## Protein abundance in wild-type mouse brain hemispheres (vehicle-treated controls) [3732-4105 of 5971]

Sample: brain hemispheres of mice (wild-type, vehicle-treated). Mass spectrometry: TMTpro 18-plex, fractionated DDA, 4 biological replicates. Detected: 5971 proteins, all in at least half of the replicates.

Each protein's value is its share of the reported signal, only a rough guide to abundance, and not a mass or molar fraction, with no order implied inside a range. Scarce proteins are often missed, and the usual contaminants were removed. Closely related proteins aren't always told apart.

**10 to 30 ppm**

| symbol | description |
| --- | --- |
| Abcf3 | ATP-binding cassette sub-family F member 3 |
| Abhd4 | (Lyso)-N-acylphosphatidylethanolamine lipase |
| Acap3 | Arf-GAP with coiled-coil, ANK repeat and PH domain-containing protein |
| Acbd5 | Acyl-CoA-binding domain-containing protein 5 |
| Adnp | Activity-dependent neuroprotector homeobox protein |
| Agfg2 | Arf-GAP domain and FG repeat-containing protein 2 |
| Aktip | AKT-interacting protein |
| Ankrd63 | Ankyrin repeat domain-containing protein 63 |
| Anxa4 | Annexin A4 |
| Ap1s2 | AP-1 complex subunit sigma-2 |
| Arfgap3 | ADP-ribosylation factor GTPase-activating protein 3 |
| Arhgap25 | Rho GTPase-activating protein 25 |
| Arhgef10 | Rho guanine nucleotide exchange factor 10 |
| Arhgef17 | Rho guanine nucleotide exchange factor 17 |
| Arl15 | ADP-ribosylation factor-like protein 15 |
| Arl6ip1 | ADP-ribosylation factor-like protein 6-interacting protein 1 |
| Armcx3 | Armadillo repeat-containing X-linked protein 3 |
| Arpp21 | cAMP-regulated phosphoprotein 21 |
| Atat1 | Alpha-tubulin N-acetyltransferase 1 |
| Atp2a3 | Sarcoplasmic/endoplasmic reticulum calcium ATPase 3 |
| B3glct | Beta-1,3-glucosyltransferase |
| Bbs9 | Protein PTHB1 |
| Bckdhb | 2-oxoisovalerate dehydrogenase subunit beta, mitochondrial |
| Bgn | Biglycan |
| Bicd2 | Protein bicaudal D homolog 2 |
| Bid | BH3-interacting domain death agonist |
| Bmpr2 | Bone morphogenetic protein receptor type-2 |
| Bnip1 | Vesicle transport protein SEC20 |
| Brinp2 | BMP/retinoic acid-inducible neural-specific protein 2 |
| Bzw2 | eIF5-mimic protein 1 |
| C1qb | Complement C1q subcomponent subunit B |
| C1qtnf4 | Complement C1q tumor necrosis factor-related protein 4 |
| Cacna1c | Voltage-dependent L-type calcium channel subunit alpha-1C |
| Cacna1d | Voltage-dependent L-type calcium channel subunit alpha-1D |
| Cacng3 | Voltage-dependent calcium channel gamma-3 subunit |
| Carns1 | Carnosine synthase 1 |
| Cars2 | Probable cysteine--tRNA ligase, mitochondrial |
| Cavin2 | Caveolae-associated protein 2 |
| Ccdc92 | Coiled-coil domain-containing protein 92 |
| Cd63 | CD63 antigen |
| Cd99l2 | CD99 antigen-like protein 2 |
| Cdc37l1 | Hsp90 co-chaperone Cdc37-like 1 |
| Cdipt | CDP-diacylglycerol--inositol 3-phosphatidyltransferase |
| Cdkn2aip | CDKN2A-interacting protein |
| Cers2 | Ceramide synthase 2 |
| Cfap418 | Cilia- and flagella-associated protein 418 |
| Cisd3 | CDGSH iron-sulfur domain-containing protein 3, mitochondrial |
| Clcn3 | H(+)/Cl(-) exchange transporter 3 |
| Clcn4 | H(+)/Cl(-) exchange transporter 4 |
| Clec16a | Protein CLEC16A |
| Clic6 | Chloride intracellular channel protein 6 |
| Clns1a | Methylosome subunit pICln |
| Cnot7 | CCR4-NOT transcription complex subunit 7 |
| Coa3 | Cytochrome c oxidase assembly factor 3 homolog, mitochondrial |
| Cog2 | Conserved oligomeric Golgi complex subunit 2 |
| Col6a2 | Collagen alpha-2(VI) chain |
| Commd2 | COMM domain-containing protein 2 |
| Coq6 | Ubiquinone biosynthesis monooxygenase COQ6, mitochondrial |
| Cpne3 | Copine-3 |
| Cpsf3 | Cleavage and polyadenylation specificity factor subunit 3 |
| Csmd2 | CUB and Sushi multiple domains 2 |
| Ctif | CBP80/20-dependent translation initiation factor |
| Ctps2 | CTP synthase 2 |
| Ddx20 | Probable ATP-dependent RNA helicase DDX20 |
| Ddx21 | Nucleolar RNA helicase 2 |
| Dennd1a | DENN domain-containing protein 1A |
| Dennd4a | DENN domain containing 4A |
| Dglucy | D-glutamate cyclase, mitochondrial |
| Dnajb14 | DnaJ homolog subfamily B member 14 |
| Dnajb5 | DnaJ homolog subfamily B member 5 |
| Dr1 | Protein Dr1 |
| Drap1 | Dr1-associated corepressor |
| Dtnb | Dystrobrevin |
| Dus3l | tRNA-dihydrouridine(47) synthase [NAD(P)(+)]-like |
| Efnb3 | Ephrin-B3 |
| Eif2b2 | Translation initiation factor eIF2B subunit beta |
| Eif2b5 | Translation initiation factor eIF2B subunit epsilon |
| Elapor2 | Endosome/lysosome-associated apoptosis and autophagy regulator family member 2 |
| Elovl4 | Very long chain fatty acid elongase 4 |
| Endog | Endonuclease G, mitochondrial |
| Enpp4 | Bis(5'-adenosyl)-triphosphatase enpp4 |
| Entpd2 | Ectonucleoside triphosphate diphosphohydrolase 2 |
| Ep300 | Histone acetyltransferase p300 |
| Epha7 | Ephrin type-A receptor 7 |
| Ephb2 | Ephrin type-B receptor 2 |
| Ergic2 | Endoplasmic reticulum-Golgi intermediate compartment protein 2 |
| Etnppl | Ethanolamine-phosphate phospho-lyase |
| Fads2 | Acyl-CoA 6-desaturase |
| Fam234b | Protein FAM234B |
| Fbln5 | Fibulin-5 |
| Fbxo3 | F-box only protein 3 |
| Fbxo7 | F-box only protein 7 |
| Fndc4 | Fibronectin type III domain-containing protein 4 |
| Fyttd1 | UAP56-interacting factor |
| G3bp1 | Ras GTPase-activating protein-binding protein 1 |
| Gab1 | GRB2-associated-binding protein 1 |
| Gabrb1 | Gamma-aminobutyric acid receptor subunit beta-1 |
| Galc | Galactocerebrosidase |
| Gar1 | H/ACA ribonucleoprotein complex subunit 1 |
| Garnl3 | GTPase-activating Rap/Ran-GAP domain-like protein 3 |
| Gatb | Glutamyl-tRNA(Gln) amidotransferase subunit B, mitochondrial |
| Gdpd5 | Glycerophosphodiester phosphodiesterase domain-containing protein 5 |
| Glrx5 | Glutaredoxin-related protein 5, mitochondrial |
| Gm20521 | Bcl-2-like protein 2 |
| Gng2 | Guanine nucleotide-binding protein G(I)/G(S)/G(O) subunit gamma-2 |
| Gns | N-acetylglucosamine-6-sulfatase |
| Golga5 | Golgin subfamily A member 5 |
| Golm2 | Protein GOLM2 |
| Gosr2 | Golgi SNAP receptor complex member 2 |
| Gpaa1 | GPI-anchor transamidase component GPAA1 |
| Grik2 | Glutamate receptor ionotropic, kainate 2 |
| Grip1 | Glutamate receptor-interacting protein 1 |
| Grk6 | G protein-coupled receptor kinase 6 |
| Gstt1 | Glutathione S-transferase theta-1 |
| Guf1 | Translation factor Guf1, mitochondrial |
| H1f10 | H1 histone family, member X |
| Hdac5 | Histone deacetylase 5 |
| Hexa | Beta-hexosaminidase subunit alpha |
| Hsd11b1 | 11-beta-hydroxysteroid dehydrogenase 1 |
| Htatip2 | Protein HTATIP2 |
| Iah1 | Isoamyl acetate-hydrolyzing esterase 1 homolog |
| Igkc | Immunoglobulin kappa constant |
| Iglon5 | IgLON family member 5 |
| Il1rap | Interleukin-1 receptor accessory protein |
| Il1rapl1 | Interleukin-1 receptor accessory protein-like 1 |
| Ipo11 | Importin-11 |
| Ipo13 | Importin-13 |
| Irgq | Immunity-related GTPase family Q protein |
| Isy1 | Pre-mRNA-splicing factor ISY1 homolog |
| Kbtbd2 | Kelch repeat and BTB domain-containing protein 2 |
| Kcnab3 | Voltage-gated potassium channel subunit beta-3 |
| Kcnc3 | Voltage-gated potassium channel KCNC3 |
| Kcnip3 | Calsenilin |
| Kcnk1 | Potassium channel subfamily K member 1 |
| Kctd8 | BTB/POZ domain-containing protein KCTD8 |
| Kxd1 | KxDL motif-containing protein 1 |
| Lactb2 | Endoribonuclease LACTB2 |
| Leo1 | RNA polymerase-associated protein LEO1 |
| Letmd1 | LETM1 domain-containing protein 1 |
| Lias | Lipoyl synthase, mitochondrial |
| Lpcat4 | Lysophospholipid acyltransferase LPCAT4 |
| Lrfn2 | Leucine-rich repeat and fibronectin type-III domain-containing protein 2 |
| Lrp1b | Low-density lipoprotein receptor-related protein 1B |
| Lrrtm3 | Leucine-rich repeat transmembrane neuronal protein 3 |
| Lsm6 | U6 snRNA-associated Sm-like protein LSm6 |
| Ltn1 | E3 ubiquitin-protein ligase listerin |
| Lyn | Tyrosine-protein kinase Lyn |
| Lyrm4 | LYR motif-containing protein 4 |
| Mapk10 | Mitogen-activated protein kinase 10 |
| Marcks | Myristoylated alanine-rich C-kinase substrate |
| Mcee | Methylmalonyl-CoA epimerase, mitochondrial |
| Mcf2l | Guanine nucleotide exchange factor DBS |
| Mfap1b/Mfap1a | Microfibrillar-associated protein 1B |
| Mfn1 | Mitofusin-1 |
| Mib1 | E3 ubiquitin-protein ligase MIB1 |
| Mid1ip1 | Mid1-interacting protein 1 |
| Mipep | Mitochondrial intermediate peptidase |
| Mix23 | Protein MIX23 |
| Mlf2 | Myeloid leukemia factor 2 |
| Mlip | Muscular LMNA-interacting protein |
| Mob1a/Mob1b | MOB kinase activator 1A |
| Mpc2 | Mitochondrial pyruvate carrier 2 |
| Mpz | Myelin protein P0 |
| Mrpl1 | Large ribosomal subunit protein uL1m |
| Mrpl21 | Large ribosomal subunit protein bL21m |
| Mrpl3 | Large ribosomal subunit protein uL3m |
| Mrpl38 | Large ribosomal subunit protein mL38 |
| Mrpl41 | Large ribosomal subunit protein mL41 |
| Mrpl48 | Large ribosomal subunit protein mL48 |
| Mrpl57 | Large ribosomal subunit protein mL63 |
| Mrps34 | Small ribosomal subunit protein mS34 |
| Mrps5 | Small ribosomal subunit protein uS5m |
| Msrb2 | Methionine-R-sulfoxide reductase B2, mitochondrial |
| Mtfp1 | Mitochondrial fission process protein 1 |
| Mtif2 | Translation initiation factor IF-2, mitochondrial |
| Mtpap | Poly(A) RNA polymerase, mitochondrial |
| Myl4 | Myosin light chain 4 |
| Myl6b | Myosin light chain 6B |
| Naa10 | N-alpha-acetyltransferase 10 |
| Ncbp3 | Nuclear cap-binding protein subunit 3 |
| Ncstn | Nicastrin |
| Nfu1 | NFU1 iron-sulfur cluster scaffold homolog, mitochondrial |
| Nlgn4l | Neuroligin 4-like |
| Nol3 | Nucleolar protein 3 |
| Nos1ap | Carboxyl-terminal PDZ ligand of neuronal nitric oxide synthase protein |
| Nr3c1 | Glucocorticoid receptor |
| Nrbp1 | Nuclear receptor-binding protein |
| Nsun2 | RNA cytosine C(5)-methyltransferase NSUN2 |
| Nudcd1 | NudC domain-containing protein 1 |
| Nudt16 | U8 snoRNA-decapping enzyme |
| Nudt4 | Diphosphoinositol polyphosphate phosphohydrolase 2 |
| Nufip2 | FMR1-interacting protein NUFIP2 |
| Nup50 | Nuclear pore complex protein Nup50 |
| Nup54 | Nuclear pore complex protein Nup54 |
| Ogfod1 | Prolyl 3-hydroxylase OGFOD1 |
| Olfm2 | Noelin-2 |
| Ostf1 | Osteoclast-stimulating factor 1 |
| P0C913 | Overexpressed in colon carcinoma 1 protein homolog |
| Pacs2 | Phosphofurin acidic cluster sorting protein 2 |
| Pak1ip1 | p21-activated protein kinase-interacting protein 1 |
| Pars2 | Probable proline--tRNA ligase, mitochondrial |
| Pcbd1 | Pterin-4-alpha-carbinolamine dehydratase |
| Pde8b | High affinity cAMP-specific and IBMX-insensitive 3',5'-cyclic phosphodiesterase 8B |
| Phactr2 | Phosphatase and actin regulator |
| Phkg1 | Phosphorylase b kinase gamma catalytic chain, skeletal muscle/heart isoform |
| Pi4kb | Phosphatidylinositol 4-kinase beta |
| Pir | Pirin |
| Pla2g6 | 85/88 kDa calcium-independent phospholipase A2 |
| Pld2 | Phospholipase D2 |
| Plekha6 | Pleckstrin homology domain-containing family A member 6 |
| Plekhb1 | Pleckstrin homology domain-containing family B member 1 |
| Plxna3 | Plexin-A3 |
| Pnma8b | PNMA family member 8B |
| Poldip2 | Polymerase delta-interacting protein 2 |
| Polr2b | DNA-directed RNA polymerase II subunit RPB2 |
| Pomgnt2 | Protein O-linked-mannose beta-1,4-N-acetylglucosaminyltransferase 2 |
| Ppat | Amidophosphoribosyltransferase |
| Ppp1r11 | E3 ubiquitin-protein ligase PPP1R11 |
| Ppp1r12b | Protein phosphatase 1 regulatory subunit 12B |
| Ppp1r12c | Protein phosphatase 1 regulatory subunit 12C |
| Ppp1r16b | Protein phosphatase 1 regulatory inhibitor subunit 16B |
| Ppp4r3a | Serine/threonine-protein phosphatase 4 regulatory subunit 3A |
| Prmt3 | Protein arginine N-methyltransferase 3 |
| Prmt7 | Protein arginine N-methyltransferase 7 |
| Prpf3 | U4/U6 small nuclear ribonucleoprotein Prp3 |
| Psmb4 | Proteasome subunit beta type-4 |
| Psme3ip1 | PSME3-interacting protein |
| Psmf1 | Proteasome inhibitor PI31 subunit |
| Ptgfrn | Prostaglandin F2 receptor negative regulator |
| Ptn | Pleiotrophin |
| Ptpmt1 | Phosphatidylglycerophosphatase and protein-tyrosine phosphatase 1 |
| Ptprf | Receptor-type tyrosine-protein phosphatase F |
| Ptrh2 | Peptidyl-tRNA hydrolase 2, mitochondrial |
| Q9D9H8 | Mitochondrial protein C2orf69 homolog |
| QNG1 | Queuosine 5'-phosphate N-glycosylase/hydrolase |
| Rabggtb | Geranylgeranyl transferase type-2 subunit beta |
| Rabif | Guanine nucleotide exchange factor MSS4 |
| Rai1 | Retinoic acid-induced protein 1 |
| Ralbp1 | RalA-binding protein 1 |
| Rap1b | Ras-related protein Rap-1b |
| Rapgef1 | CRK SH3-binding GNRP |
| Rbfox3 | RNA binding protein fox-1 homolog 3 |
| Rbsn | Rabenosyn-5 |
| Rbx1 | E3 ubiquitin-protein ligase RBX1 |
| Rell2 | RELT-like protein 2 |
| Retreg2 | Reticulophagy regulator 2 |
| Rfk | Riboflavin kinase |
| Rgs12 | Regulator of G-protein signaling 12 |
| Rgs7bp | Regulator of G-protein signaling 7-binding protein |
| Rhot2 | Mitochondrial Rho GTPase 2 |
| Rictor | Rapamycin-insensitive companion of mTOR |
| Rimoc1 | RAB7A-interacting MON1-CCZ1 complex subunit 1 |
| Rmdn1 | Regulator of microtubule dynamics protein 1 |
| Rnf141 | RING finger protein 141 |
| Rnf31 | E3 ubiquitin-protein ligase RNF31 |
| Rpa1 | Replication protein A 70 kDa DNA-binding subunit |
| Rpap3 | RNA polymerase II-associated protein 3 |
| Rpl22l1 | Ribosomal protein eL22-like 1 |
| Rpl37 | Large ribosomal subunit protein eL37 |
| Rpl37a | Large ribosomal subunit protein eL43 |
| Rplp1 | Large ribosomal subunit protein P1 |
| Rps6ka3 | Ribosomal protein S6 kinase alpha-3 |
| Rps6kc1 | Ribosomal protein S6 kinase delta-1 |
| Rragd | Ras-related GTP-binding protein D |
| Rtn4rl2 | Reticulon-4 receptor-like 2 |
| Sash1 | SAM and SH3 domain-containing protein 1 |
| Scamp4 | Secretory carrier-associated membrane protein 4 |
| Sdc4 | Syndecan-4 |
| Serpina3k | Serine protease inhibitor A3K |
| Serpini1 | Neuroserpin |
| Sez6l | Seizure 6-like protein |
| Sgpl1 | Sphingosine-1-phosphate lyase 1 |
| Sh3bp1 |  |
| Sh3pxd2a | SH3 and PX domain-containing protein 2A |
| Shf | SH2 domain-containing adapter protein F |
| Shoc2 | Leucine-rich repeat protein SHOC-2 |
| Shtn1 | Shootin-1 |
| Sidt1 | SID1 transmembrane family member 1 |
| Skic2 | Superkiller complex protein 2 |
| Slc12a9 | Solute carrier family 12 member 9 |
| Slc16a1 | Monocarboxylate transporter 1 |
| Slc20a1 | Sodium-dependent phosphate transporter 1 |
| Slc25a10 | Mitochondrial dicarboxylate carrier |
| Slc25a44 | Solute carrier family 25 member 44 |
| Slc6a5 | Sodium- and chloride-dependent glycine transporter 2 |
| Slc8a3 | Sodium/calcium exchanger 3 |
| Smarca2 | SWI/SNF-related matrix-associated actin-dependent regulator of chromatin subfamily A member 2 |
| Smpd2 | Sphingomyelin phosphodiesterase 2 |
| Smpdl3a | Cyclic GMP-AMP phosphodiesterase SMPDL3A |
| Snapin | SNARE-associated protein Snapin |
| Snrpb2 | U2 small nuclear ribonucleoprotein B'' |
| Sntb2 | Beta-2-syntrophin |
| Snu13 | NHP2-like protein 1 |
| Snx18 | Sorting nexin-18 |
| Snx25 | Sorting nexin-25 |
| Sorcs3 | VPS10 domain-containing receptor SorCS3 |
| Sparc | SPARC |
| Spata2l | Spermatogenesis-associated protein 2-like protein |
| Spock2 | Testican-2 |
| Spon1 | Spondin-1 |
| Sqor | Sulfide:quinone oxidoreductase, mitochondrial |
| Sra1 | Steroid receptor RNA activator 1 |
| Srp9 | Signal recognition particle 9 kDa protein |
| Stam2 | Signal transducing adapter molecule 2 |
| Stard10 | START domain-containing protein 10 |
| Stk26 | Serine/threonine-protein kinase 26 |
| Stom | Stomatin |
| Stx5 | Syntaxin-5 |
| Sun1 | SUN domain-containing protein 1 |
| Supt6h | Transcription elongation factor SPT6 |
| Sympk | Symplekin |
| Syt5 | Synaptotagmin-5 |
| Tango2 | Transport and Golgi organization 2 homolog |
| Tbc1d17 | TBC1 domain family member 17 |
| Tbce | Tubulin-specific chaperone E |
| Tbl2 | Transducin beta-like protein 2 |
| Tcof1 | Treacle protein |
| Tenm3 | Teneurin-3 |
| Thumpd2 | U6 snRNA (guanine-N(2))-methyltransferase THUMPD2 |
| Thyn1 | Thymocyte nuclear protein 1 |
| Timm29 | Mitochondrial import inner membrane translocase subunit Tim29 |
| Tm9sf4 | Transmembrane 9 superfamily member 4 |
| Tma7 | Translation machinery-associated protein 7 |
| Tmed8 | Protein TMED8 |
| Tmem178b | Transmembrane protein 178B |
| Tmem35a | Novel acetylcholine receptor chaperone |
| Tnfrsf21 | Tumor necrosis factor receptor superfamily member 21 |
| Tpd52 | Tumor protein D52 |
| Tph2 | Tryptophan 5-hydroxylase 2 |
| Tpmt | Thiopurine S-methyltransferase |
| Trappc1 | Trafficking protein particle complex subunit 1 |
| Trappc14 | Trafficking protein particle complex subunit 14 |
| Trappc4 | Trafficking protein particle complex subunit 4 |
| Tsfm | Elongation factor Ts, mitochondrial |
| Tspyl4 | Testis-specific Y-encoded-like protein 4 |
| Ttbk1 | Tau-tubulin kinase 1 |
| Ttc38 | Tetratricopeptide repeat protein 38 |
| Ttc5 | Tetratricopeptide repeat protein 5 |
| Ttc9 | Tetratricopeptide repeat protein 9A |
| Ttc9b | Tetratricopeptide repeat protein 9B |
| Ttpal | Alpha-tocopherol transfer protein-like |
| Tub | Tubby protein |
| Tvp23b | Golgi apparatus membrane protein TVP23 homolog B |
| Txndc11 | Thioredoxin domain-containing protein 11 |
| Txndc17 | Thioredoxin domain-containing protein 17 |
| U2af1 | Splicing factor U2AF 35 kDa subunit |
| Ubac1 | Ubiquitin-associated domain-containing protein 1 |
| Ubap1 | Ubiquitin-associated protein 1 |
| Ubc/Ubb | Polyubiquitin-C |
| Ube2e3 | Ubiquitin-conjugating enzyme E2 E3 |
| Ubp1 | Upstream-binding protein 1 |
| Ubqln4 | Ubiquilin-4 |
| Ubr2 | E3 ubiquitin-protein ligase UBR2 |
| Ubr3 | E3 ubiquitin-protein ligase UBR3 |
| Uprt | Uracil phosphoribosyltransferase homolog |
| Uqcc1 | Ubiquinol-cytochrome c reductase complex assembly factor 1 |
| Urod | Uroporphyrinogen decarboxylase |
| Usp39 | Ubiquitin carboxyl-terminal hydrolase 39 |
| Vps37a | Vacuolar protein sorting-associated protein 37A |
| Vwa1 | von Willebrand factor A domain-containing protein 1 |
| Wapl | Wings apart-like protein homolog |
| Washc1 | WASH complex subunit 1 |
| Wdr45 | WD repeat domain phosphoinositide-interacting protein 4 |
| Wdr77 | Methylosome protein WDR77 |
| Wwp1 | NEDD4-like E3 ubiquitin-protein ligase WWP1 |
| Xpnpep3 | Xaa-Pro aminopeptidase 3 |
| Xpr1 | Solute carrier family 53 member 1 |
| Yif1b | Protein YIF1B |
| Ythdf1 | YTH domain-containing family protein 1 |
| Zdhhc17 | Palmitoyltransferase ZDHHC17 |
| Zfhx3 | Zinc finger homeobox protein 3 |
| Zfp292 | Zinc finger protein 292 |
| Zkscan16 | Zinc finger with KRAB and SCAN domains 16 |
| Zmat2 | Zinc finger matrin-type protein 2 |